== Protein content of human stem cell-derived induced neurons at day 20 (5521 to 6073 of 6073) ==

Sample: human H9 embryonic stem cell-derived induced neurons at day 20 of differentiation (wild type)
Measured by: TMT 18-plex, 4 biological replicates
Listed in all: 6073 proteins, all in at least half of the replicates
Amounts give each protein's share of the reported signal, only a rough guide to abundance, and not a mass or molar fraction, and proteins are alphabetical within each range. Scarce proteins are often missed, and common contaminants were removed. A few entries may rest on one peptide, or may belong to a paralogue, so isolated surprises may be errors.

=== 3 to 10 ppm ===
ABCA1
ABCA7
ABCB6
ABCD1
ABHD14A
ABLIM2
ACSF3
ADCY3
ADCY6
ADGRA3
ADSS1
AFG1L
AFG2B
AIG1
AKAP6
ALG2
ALKBH1
ANAPC4
ANP32E
APC2
APPBP2
ARFGEF3
ARFIP2
ARFRP1
ARHGAP23
ARHGAP33
ARID4A
ARL14EP
ARPC1B
ATG2A
ATL3
ATN1
ATP1B2
ATP5B
ATP6V0C
B4GALT3
B4GAT1
BAALC
BAP1
BCL9L
BCOR
BORCS6
BORCS7
BTBD2
BTBD9
C15orf40
C1QL1
C2CD2L
C9orf72
CACNG2
CACUL1
CALB2
CALCOCO2
CALD1
CARMIL2
CBLB
CBLL1
CBR4
CCDC120
CCDC136
CDC34
CDH10
CDH15
CDH8
CEP135
CEP162
CEP63
CEP76
CERS2
CFAP410
CHD6
CHML
CHN2
CHPF2
CLK1
CMC4
CNOT2
COMMD1
COMMD3
COMMD7
COMMD8
COPRS
COQ7
CPNE5
CRYZ
CSMD1
CSTF1
CTBS
CTDSPL2
CYP2U1
CYP4X1
D2HGDH
DAD1
DAGLA
DCAF10
DCK
DCTD
DDRGK1
DDX10
DDX50
DENND4B
DENND5B
DES
DGAT1
DGKE
DHRS2
DHRS7B
DHX37
DMWD
DNAAF5
DNAJC1
DOCK9
DOHH
DPF1
DPF2
DPY19L4
DROSHA
EAPP
EBP
ECEL1
ECSIT
EDRF1
EIF4E2
ELAC1
ELF2
ELMO1
ELP2
EMC10
ENTPD6
EPB41L4A
EPHX2
ERF
ETV6
EXOC6
EXOG
EXOSC1
EXOSC3
EXOSC4
FAM118A
FAM120C
FAM13C
FAM200C
FBXO30
FCHSD2
FERRY3
FGF12
FIS1
FKBP14
FKRP
FLYWCH2
FN1
FOXK2
FOXO3
FOXP4
FSTL1
GABPA
GABPB1
GALNT13
GARRE1
GAS2
GCAT
GCFC2
GFPT2
GLCCI1
GLRX2
GNPNAT1
GNPTAB
GOLPH3L
GPLD1
GPR162
GRB10
GREM2
GRK3
GRN
GSTT1
GTF2H3
HACE1
HAUS6
HCCS
HDAC3
HDX
HEATR5A
HELZ2
HLTF
HPCA
HPS6
HS2ST1
IBA57
IER3IP1
IFT22
IFT57
IGDCC4
IGFBP2
IKBKB
ING1
INPP5E
INTS12
INTS8
IPO13
IQCB1
IRAK1
IREB2
ISCA2
ISG15
ISL2
JAM2
KANSL3
KATNIP
KBTBD8
KCND3
KCNH2
KCTD18
KCTD7
KHNYN
KIAA2013
KIN
KLHL11
KLHL20
KLHL26
KLHL3
KLHL5
KLHL9
KMT2A
LGALSL
LPHN3
LZTFL1
LZTS3
MAFF
MAGEH1
MAN1C1
MAPK8IP2
MAPKAP1
MAPKAPK5
MAU2
MBTPS1
ME1
MED19
MED27
MED6
MEF2A
MEF2D
METTL5
MFN1
MFSD9
MGAT1
MGME1
MIB2
MICU3
MID1
MID2
MIF
MLST8
MMTAG2
MOB3A
MON1A
MOV10
MRC2
MRPL22
MRPL48
MRPL55
MRPS24
MSH3
MT-ATP6
MTA3
MTHFD2L
MYD88
MYO1D
MYOF
NAA16
NAA40
NAA80
NADK
NAT14
NCAN
NCBP2AS2
NDUFA11
NEIL2
NEK3
NELFA
NFATC2IP
NFKB2
NFKBIB
NFU1
NHSL3
NKAIN1
NKAP
NOMO1
NOP14
NPTXR
NR3C1
NSMAF
NSUN4
NT5C3B
NUDT14
NUMBL
ONECUT3
OR1M1
OTUD5
OXNAD1
PABIR1
PADI2
PAIP2
PANK2
PAPSS2
PAWR
PAXX
PCDH10
PCDH7
PCDH8
PCDHA4
PCDHGB7
PCMTD2
PER1
PEX13
PEX16
PIAS1
PIGQ
PIK3CD
PIK3R3
PIP4P2
PIP5K1A
PITPNM1
PLCH1
PMS2
POLR2G
POLR3B
PPM1H
PPP1R14B
PPP1R1B
PPP1R27
PPP1R3F
PRKD3
PRRG1
PSMG3
PSMG4
PTPN21
PTPRE
PTPRU
PWWP3A
PXMP2
QTRT1
RAB4A
RAB5IF
RAB6C
RADIL
RBMX2
RDH14
REPS2
RERG
RET
RETREG2
REXO1
RHOG
RICTOR
RIMS3
RMND1
RNF113A
RNF130
RNF14
RNF213
RNF220
RPF1
RPS28
RRAS
RRP1
RTF2
RUSC1
SAP30
SCN2A
SCO2
SDHC
SEMA4F
SEMA4G
SERINC1
SHISA2
SHKBP1
SHROOM2
SIDT2
SIK2
SIRT5
SLC18A3
SLC20A1
SLC25A21
SLC26A6
SLC30A1
SLC35B2
SLC35E1
SLC44A1
SLC44A5
SLC67A1
SLC9A7
SLIT2
SLITRK5
SLU7
SNAPC3
SNAPIN
SNRK
SNX24
SOAT1
SORT1
SPATA20
SPATS2L
SPC24
SPECC1
SPRED2
SPRYD7
SREK1
SRP19
SSBP2
SSR4
ST8SIA1
STAT2
STK11IP
STX8
SUFU
SURF6
TADA2B
TAF1
TAF2
TAF6L
TBC1D23
TBC1D25
TBC1D2B
TCEA2
TCP11L1
TDRKH
TELO2
THEM6
TIGD2
TIMP3
TJAP1
TLK1
TMEM104
TMEM115
TMEM128
TMEM132B
TMEM132E
TMEM165
TMEM167A
TMEM230
TMEM260
TMEM35A
TMEM59
TNKS
TOP2A
TRAF2
TRAPPC2L
TRIM46
TRMT11
TRMT6
TRMT61A
TRMU
TSEN34
TSKU
TSPYL1
TST
TTBK2
TTC17
TTF2
TUBAL3
TXNL4B
TYW1
UBE2B
UBL3
UCK2
UHRF1
UIMC1
UNC5D
USF2
USP25
UST
UTP11
UXS1
VAMP7
VANGL1
VPS28
VPS37A
VPS54
WDR12
WDR20
WDR54
WFIKKN1
YIF1B
YRDC
ZDHHC18
ZNF385D
ZNF445
ZNF579
ZNF592
ZNF627
ZNF768
ZNF777
ZNF800
ZZZ3

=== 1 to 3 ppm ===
ACTBL2
AKAP11
ALMS1
ARHGEF40
ARK2N
ASF1A
ATG9A
BCL2L1
C19orf25
CCDC174
CEP78
CYFIP1
DEGS1
DNAJC30
DPY19L1
DUSP16
DUSP22
EDEM2
EXTL2
FYCO1
GPR107
GTPBP2
IMP3
IRS2
KLF12
LDAF1
LHFPL4
LUZP1
LYST
MIDEAS
MKKS
MLX
NACA
PARL
PEG10
PHF20
POLR1D
PRKN
PRNP
QSOX2
RBCK1
RBKS
RFT1
RFX1
RRM2
SDF2L1
SEZ6L
SIRT3
SLC6A15
SPHK2
SRL
TBC1D16
TMEM41B
TNS1
TXNDC16
UAP1L1
URB2
WDR4
ZNF24